# High-fat diet versus chow: cecal polar metabolites in 129S6/SvEvTac mice

129S6/SvEvTac mice were kept on standard chow or switched to a 60%-fat diet between 7 and 11 weeks of age, with placebo drinking water in the high-fat group. Cecal contents were extracted and analysed by hydrophilic-interaction LC-MS in positive ion mode. The cecal metabolite pool reflects diet, host secretions and the gut microbiota, all of which shift with a high-fat diet.

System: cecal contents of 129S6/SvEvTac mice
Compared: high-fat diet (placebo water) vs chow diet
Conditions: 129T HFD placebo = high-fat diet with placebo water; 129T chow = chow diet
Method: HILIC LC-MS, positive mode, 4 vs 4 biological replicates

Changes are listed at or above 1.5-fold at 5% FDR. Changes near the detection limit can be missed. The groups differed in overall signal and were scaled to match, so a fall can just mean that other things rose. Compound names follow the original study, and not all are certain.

Of 94 compounds compared, 11 were higher and 16 lower in “129T HFD placebo” than in “129T chow”.

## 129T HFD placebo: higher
name,fold change,replicates agreeing
CAR DC 3:0;Me,11x,4/4
CAR 5:0;DC,7.7x,4/4
Valine,5.6x,4/4
Creatine,5.2x,4/4
CAR 18:0,5.1x,4/4
Deoxycytidine,4.2x,4/4
Spermidine,4.1x,4/4
Cytosine,3.9x,4/4
CAR DC3:0,3.4x,4/4
Arginine,3.1x,4/4
Thiamine,2.5x,4/4

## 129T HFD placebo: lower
molecule,fold change,replicates agreeing
N-Acetylhistamine,130x,4/4
Histamine,67x,4/4
cis-3-Hydroxyproline,27x,4/4
CAR 14:1,12x,3/3
CAR 18:1;O,6.8x,4/4
Glycerophosphocholine,5.7x,4/4
Anthranilic acid,5.6x,4/4
Xanthosine,4.7x,4/4
Aspartic acid,4.3x,4/4
SDMA,4x,4/4
Phosphocholine,3.8x,4/4
Pipecolic acid,3.5x,4/4
Dimethylarginine,3.4x,4/4
Dimethylglycine,3.1x,4/4
Citrulline,3.1x,4/4
"N6,N6,N6-Trimethyllysine",2.7x,4/4

The strongest decreases are in N-acetylhistamine and histamine, followed by cis-3-hydroxyproline. Short dicarboxylic acylcarnitines, valine and creatine increase.